Title: Tfpi Tissue factor pathway inhibitor in Mus musculus [O54819]

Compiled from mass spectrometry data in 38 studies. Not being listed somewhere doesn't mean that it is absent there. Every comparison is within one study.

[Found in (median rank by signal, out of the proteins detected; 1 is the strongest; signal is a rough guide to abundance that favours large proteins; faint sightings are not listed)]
blood serum [#270 of 950 (2 studies, 230 to 320)]
blood plasma [#300 of 830 (7 studies, 200 to 470)]
amniotic fluid [#360 of 530 (1 study)]
lung fibroblasts [#1700 of 7100 (1 study)]
cerebrospinal fluid [#900 of 1900 (4 studies, 710 to 1100)]
synovial fluid [#1000 of 2000 (1 study)]
skin fibroblasts [#2000 of 5400 (1 study)]
cultured microglia [#3400 of 7000 (1 study)]
tenocytes [#4000 of 6200 (1 study)]
thoracic aorta [#5300 of 7900 (1 study)]
lung [#5400 of 7900 (1 study)]
IMG microglial cells [#5600 of 8300 (1 study)]

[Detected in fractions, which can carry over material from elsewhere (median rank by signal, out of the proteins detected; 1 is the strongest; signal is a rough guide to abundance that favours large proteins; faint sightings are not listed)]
dermal fibroblasts, extracellular matrix [#25 of 250 (1 study)]
blood serum, chylomicrons [#40 of 320 (1 study)]
blood serum, HDL [#63 of 610 (1 study)]
blood serum, LDL [#55 of 400 (1 study)]
placenta, extracellular vesicles [#180 of 1200 (1 study)]
blood serum, depleted of abundant proteins [#160 of 780 (3 studies, 150 to 270)]
blood serum, VLDL [#200 of 960 (1 study)]
brain endothelial cells, culture medium [#480 of 2000 (1 study)]
cancer-associated fibroblasts, culture medium [#990 of 3400 (1 study)]

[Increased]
low-quality vs standard-quality feeder layer, medium at 6 h — conditioned medium of lethally irradiated mouse 3T3-J2 fibroblast feeder cells — 2.1x (n=3)
low-quality vs standard-quality feeder layer, medium at 16 h — conditioned medium of lethally irradiated mouse 3T3-J2 fibroblast feeder cells — 3.3x (n=3)
LPS plus dexamethasone vs LPS alone (24 h) — bone marrow-derived macrophages differentiated in vitro with M-CSF from C57BL/6J mice — 1.5x (n=4)
CYLD-deficient vs wild-type, day 3 of reprogramming — mouse embryonic fibroblasts and early iPSC colonies during reprogramming with Yamanaka factors — 2.3x (n=3)
proximal tubule megalin deletion vs Cre-negative control, before cardiac arrest and CPR — 24 h urine collections from adult LRP2(fl/fl);apoE-Cre mice — 13x (n=2)

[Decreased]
5 days after Trypanosoma brucei brucei infection vs before infection, in control Black mice — blood plasma of C57BL/6 (Black) mice — 4.4x (n=4)
5 days after Trypanosoma brucei brucei infection vs before infection, in haptoglobin-knockout mice — blood plasma of haptoglobin-knockout mice — 2.6x (n=4)
12 days after Trypanosoma brucei brucei infection vs before infection, in control Black mice — blood plasma of C57BL/6 (Black) mice — 1.9x (n=3)
12 days after Trypanosoma brucei brucei infection vs before infection, in haptoglobin-knockout mice — blood plasma of haptoglobin-knockout mice — 1.6x (n=3)
poly(I:C) (10 µg/ml, 24 h) vs untrained — macrophages differentiated in culture from mouse Hoxb8 progenitors with M-CSF — 7x (n=4)
BB94 vs DMSO — conditioned medium of cultured pancreatic cancer cells derived from KPCP mouse tumors — 1.9x (n=3)
24 h 2D culture of primary hepatocytes vs whole liver — primary hepatocytes isolated from liver of adult male C57BL/6NTac mice and 2D-cultured vs liver of adult male C57BL/6NTac mice — quantified only in Liver (n=8)

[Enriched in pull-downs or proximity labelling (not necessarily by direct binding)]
EED pull-down from wild-type vs Eed knockout cells — anti-EED pull-downs from mouse trophoblast stem cells — quantified only in wild type (n=3)